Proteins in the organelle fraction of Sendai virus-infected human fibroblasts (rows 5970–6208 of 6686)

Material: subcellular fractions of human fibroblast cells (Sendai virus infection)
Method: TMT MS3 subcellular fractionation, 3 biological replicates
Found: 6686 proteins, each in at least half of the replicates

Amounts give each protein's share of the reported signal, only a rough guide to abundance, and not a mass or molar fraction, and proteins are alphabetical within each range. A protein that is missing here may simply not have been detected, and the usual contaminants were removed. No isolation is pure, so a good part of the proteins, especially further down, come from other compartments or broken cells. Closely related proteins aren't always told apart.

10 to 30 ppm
Acylphosphatase-1 (ACYP1); Acylphosphatase-2 (ACYP2); Double-stranded RNA-specific editase 1 (ADARB1); Arf-GAP domain and FG repeat-containing protein 2 (AGFG2); Nucleic acid dioxygenase ALKBH1 (ALKBH1); N-acetylglucosamine-6-phosphate deacetylase (AMDHD2); Ankyrin repeat domain-containing protein 13D (ANKRD13D); Ankyrin repeat domain-containing protein 54 (ANKRD54); Amyloid-beta A4 precursor protein-binding family A member 2 (APBA2); Amyloid beta precursor protein binding family B member 1 (APBB1); Ankyrin repeat and SOCS box protein 6 (ASB6); Histone chaperone ASF1B (ASF1B); ATPase family AAA domain-containing protein 2B (ATAD2B); Cyclic AMP-dependent transcription factor ATF-2 (ATF2); Cyclic AMP-dependent transcription factor ATF-3 (ATF3); Cyclic AMP-dependent transcription factor ATF-7 (ATF7); Atrophin-1 (ATN1); ATP synthase mitochondrial F1 complex assembly factor 2 (ATPAF2); Ataxin-1 (ATXN1); Protein BANP (BANP); BBSome complex member BBS1 (BBS1); BBSome complex member BBS4 (BBS4); Bridge-like lipid transfer protein family member 3A (BLTP3A); Biorientation of chromosomes in cell division protein 1 (BOD1); Breast cancer metastasis-suppressor 1 (BRMS1); Breast cancer metastasis-suppressor 1-like protein (BRMS1L); 18S rRNA (guanine-N(7))-methyltransferase (BUD23); UPF0235 protein C15orf40 (C15orf40); Uncharacterized protein C19orf47 (C19orf47).
Nuclear nucleic acid-binding protein C1D (C1D); UPF0690 protein C1orf52 (C1orf52); Ashwin (C2orf49); UPF0461 protein C5orf24 (C5orf24); UPF0415 protein C7orf25 (C7orf25); Thyroid transcription factor 1-associated protein 26 (CCDC59); Cyclin-dependent kinase-like 5 (CDKL5); CCAAT/enhancer-binding protein beta (CEBPB); Centromere protein K (CENPK); Centromere protein T (CENPT); Centrosomal protein of 76 kDa (CEP76); Cilia- and flagella-associated protein 410 (CFAP410); Chromodomain-helicase-DNA-binding protein 5 (CHD5); Dual specificity protein kinase CLK1 (CLK1); Cap-specific mRNA (nucleoside-2'-O-)-methyltransferase 2 (CMTR2); Cytochrome c oxidase assembly factor 1 homolog (COA1); Cytochrome c oxidase assembly factor 6 homolog (COA6); Copine-7 (CPNE7); Cytokine receptor-like factor 3 (CRLF3); Macrophage colony-stimulating factor 1 (CSF1); Casein kinase I isoform delta (CSNK1D); Cleavage stimulation factor subunit 2 (CSTF2); Cytochrome P450 4V2 (CYP4V2); DDB1- and CUL4-associated factor 11 (DCAF11); DCN1-like protein 4 (DCUN1D4); Probable ATP-dependent RNA helicase DHX34 (DHX34); Disrupted in schizophrenia 1 protein (DISC1); DnaJ homolog subfamily C member 14 (DNAJC14); 2-(3-amino-3-carboxypropyl)histidine synthase subunit 1 (DPH1).
EEF1A lysine methyltransferase 2 (EEF1AKMT2); Probable RNA-binding protein EIF1AD (EIF1AD); DNA excision repair protein ERCC-1 (ERCC1); N-acetyltransferase ESCO2 (ESCO2); Ethanolamine kinase 1 (ETNK1); Protein C-ets-1 (ETS1); Protein eva-1 homolog B (EVA1B); Exosome complex component RRP41 (EXOSC4); Protein FAM167A (FAM167A); Protein FAM204A (FAM204A); Protein FAM8A1 (FAM8A1); F-box/LRR-repeat protein 6 (FBXL6); Protein fem-1 homolog B (FEM1B); FHF complex subunit HOOK-interacting protein 1B (FHIP1B); FLYWCH family member 2 (FLYWCH2); Folliculin-interacting protein 1 (FNIP1); Fos-related antigen 2 (FOSL2); Growth arrest-specific protein 7 (GAS7); Guanylate-binding protein 2 (GBP2); Guanylate-binding protein 4 (GBP4); GPALPP motifs-containing protein 1 (GPALPP1); G patch domain-containing protein 2 (GPATCH2); GPN-loop GTPase 1 (GPN1); GrpE protein homolog 2, mitochondrial (GRPEL2); Glutathione S-transferase theta-1 (GSTT1); General transcription factor IIH subunit 2-like protein (GTF2H2C); General transcription factor 3C polypeptide 6 (GTF3C6); E3 ubiquitin-protein ligase HACE1 (HACE1); 5'-deoxynucleotidase HDDC2 (HDDC2).
Hepatoma-derived growth factor-related protein 3 (HDGFL3); Little elongation complex subunit 1 (ICE1); DNA-binding protein inhibitor ID-3 (ID3); Integrator complex subunit 5 (INTS5); Importin-13 (IPO13); Inositol-3-phosphate synthase 1 (ISYNA1); Protein Jade-1 (JADE1); Junction-mediating and -regulatory protein (JMY); KAT8 regulatory NSL complex subunit 1 (KANSL1); Histone acetyltransferase KAT8 (KAT8); Protein KHNYN (KHNYN); UPF0606 protein KIAA1549 (KIAA1549); Kinesin-like protein KIF18B (KIF18B); Centrosomal protein kizuna (KIZ); Kelch-like protein 20 (KLHL20); Kynurenine--oxoglutarate transaminase 1 (KYAT1); Phospholysine phosphohistidine inorganic pyrophosphate phosphatase (LHPP); Protein lin-54 homolog (LIN54); Protein lin-7 homolog A (LIN7A); Leucine-rich repeat-containing protein 14 (LRRC14); U6 snRNA-associated Sm-like protein LSm3 (LSM3); Tumor necrosis factor receptor superfamily member 3 (LTBR); Leucine-zipper-like transcriptional regulator 1 (LZTR1); Protein mab-21-like 2 (MAB21L2); Dual specificity mitogen-activated protein kinase kinase 7 (MAP2K7); Midkine (MDK); Mediator of RNA polymerase II transcription subunit 10 (MED10); Mediator of RNA polymerase II transcription subunit 20 (MED20); Myocyte-specific enhancer factor 2D (MEF2D).
Glutathione S-transferase 3, mitochondrial (MGST3); Uroporphyrinogen-III synthase (Mgu); Ubiquitin carboxyl-terminal hydrolase MINDY-3 (MINDY3); MAP kinase-interacting serine/threonine-protein kinase 1 (MKNK1); E3 ubiquitin-protein ligase makorin-1 (MKRN1); Myeloid leukemia factor 2 (MLF2); Multiple myeloma tumor-associated protein 2 (MMTAG2); CDK-activating kinase assembly factor MAT1 (MNAT1); Phosphatidylinositol-3,5-bisphosphate 3-phosphatase MTMR3 (MTMR3); 5-taurinomethyluridine-[tRNA] synthase subunit MTO1, mitochondrial (MTO1); H/ACA ribonucleoprotein complex non-core subunit NAF1 (NAF1); Nuclear receptor coactivator 6 (NCOA6); Serine/threonine-protein kinase Nek3 (NEK3); Nucleolus and neural progenitor protein (NEPRO); Nuclear factor of activated T-cells, cytoplasmic 3 (NFATC3); Deaminated glutathione amidase (NIT1); NmrA-like family domain-containing protein 1 (NMRAL1); H/ACA ribonucleoprotein complex subunit 3 (NOP10); Probable aminopeptidase NPEPL1 (NPEPL1); Non-structural maintenance of chromosomes element 1 homolog (NSMCE1); NudC domain-containing protein 2 (NUDCD2); Nucleoporin Nup43 (NUP43); ADP-ribose glycohydrolase OARD1 (OARD1); tRNA N6-adenosine threonylcarbamoyltransferase (OSGEP); Polyadenylate-binding protein-interacting protein 2 (PAIP2); Pre-B-cell leukemia transcription factor 3 (PBX3); PDZ and LIM domain protein 2 (PDLIM2); Peflin (PEF1); Geranylgeranyl transferase type-1 subunit beta (PGGT1B).
PHD finger protein 10 (PHF10); Phosphorylase b kinase gamma catalytic chain, liver/testis isoform (PHKG2); E3 ubiquitin-protein ligase Praja-2 (PJA2); Paraneoplastic antigen Ma2 (PNMA2); DNA polymerase subunit gamma-1 (POLG); DNA-directed RNA polymerase I subunit RPA43 (POLR1F); DNA-directed RNA polymerase III subunit RPC6 (POLR3F); Protein O-linked-mannose beta-1,4-N-acetylglucosaminyltransferase 2 (POMGNT2); Ribonuclease P protein subunit p29 (POP4); Serine/threonine-protein phosphatase 2A 55 kDa regulatory subunit B delta isoform (PPP2R2D); Serine/threonine-protein phosphatase 2A 56 kDa regulatory subunit alpha isoform (PPP2R5A); Calcineurin subunit B type 2 (PPP3R2); Protein phosphatase PTC7 homolog (PPTC7); Protein arginine N-methyltransferase 9 (PRMT9); Protein PRR14L (PRR14L); Protein Largen (PRR16); Exopolyphosphatase PRUNE1 (PRUNE1); Proteasome assembly chaperone 3 (PSMG3); Prostaglandin E synthase (PTGES); Receptor-type tyrosine-protein phosphatase eta (PTPRJ); Apoptosis-associated speck-like protein containing a CARD (PYCARD); Pyridine nucleotide-disulfide oxidoreductase domain-containing protein 1 (PYROXD1); Ras-related protein Rab-7b (RAB7B); Cell cycle checkpoint protein RAD17 (RAD17); Ras-specific guanine nucleotide-releasing factor 2 (RASGRF2); Ribosomal biogenesis factor (RBIS); RNA binding motif protein, X-linked-like-1 (RBMXL1); ATP-dependent DNA helicase Q5 (RECQL5); Reticulophagy regulator 2 (RETREG2).
Reticulophagy regulator 3 (RETREG3); E3 ubiquitin-protein ligase RING1 (RING1); GTP-binding protein Rit1 (RIT1); RecQ-mediated genome instability protein 1 (RMI1); E3 ubiquitin-protein ligase RNF185 (RNF185); Ribosomal protein S6 kinase beta-2 (RPS6KB2); Suppressor APC domain-containing protein 2 (SAPCD2); Sex comb on midleg-like protein 2 (SCML2); Secernin-3 (SCRN3); Splicing regulator SDE2 (SDE2); Sentrin-specific protease 2 (SENP2); Protein Shroom2 (SHROOM2); NAD-dependent protein deacylase sirtuin-5, mitochondrial (SIRT5); Mitochondrial adenyl nucleotide antiporter SLC25A25 (SLC25A25); Mitochondrial basic amino acids transporter (SLC25A29); Solute carrier family 2, facilitated glucose transporter member 6 (SLC2A6); Small integral membrane protein 12 (SMIM12); snRNA-activating protein complex subunit 4 (SNAPC4); Alpha-synuclein (SNCA); Small nuclear ribonucleoprotein E (SNRPE); Sorting nexin-15 (SNX15); Sorting nexin-21 (SNX21); Sulfiredoxin-1 (SRXN1); Microtubule nucleation factor SSNA1 (SSNA1); StAR-related lipid transfer protein 9 (STARD9); SCL-interrupting locus protein (STIL); Sin3 histone deacetylase corepressor complex component SDS3 (SUDS3); Histone-lysine N-methyltransferase SUV39H2 (SUV39H2); Synaptogyrin-1 (SYNGR1).
Synaptophysin-like protein 2 (SYPL2); KICSTOR complex protein SZT2 (SZT2); Tapasin-related protein (TAPBPL); TBC1 domain family member 8 (TBC1D8); T-box transcription factor TBX2 (TBX2); AP-4 complex accessory subunit Tepsin (TEPSIN); 52 kDa repressor of the inhibitor of the protein kinase (THAP12); Protein timeless homolog (TIMELESS); Tropomodulin-1 (TMOD1); Cellular tumor antigen p53 (TP53); Tumor protein D52 (TPD52); Transformer-2 protein homolog alpha (TRA2A); Transcriptional-regulating factor 1 (TRERF1); Tripartite motif-containing protein 14 (TRIM14); E3 ubiquitin-protein ligase TRIM65 (TRIM65); TSC22 domain family protein 4 (TSC22D4); Teashirt homolog 3 (TSHZ3); Tetratricopeptide repeat protein 31 (TTC31); Titin (TTN); Tubulin epsilon chain (TUBE1); Ubiquitin-associated domain-containing protein 1 (UBAC1); Ubiquitin-conjugating enzyme E2 A (UBE2A); Uridine-cytidine kinase 1 (UCK1); Protein unc-119 homolog A (UNC119); Uracil-DNA glycosylase (UNG); Splicing factor YJU2 (YJU2); Zinc finger and BTB domain-containing protein 1 (ZBTB1); AN1-type zinc finger protein 5 (ZFAND5); Zinc finger homeobox protein 4 (ZFHX4).
Zinc finger protein 292 (ZNF292); Zinc finger protein 512B (ZNF512B); Zinc finger protein 516 (ZNF516); Zinc finger protein 593 (ZNF593); Zinc finger protein 609 (ZNF609); Zinc finger protein 668 (ZNF668); Box C/D snoRNA protein 1 (ZNHIT6).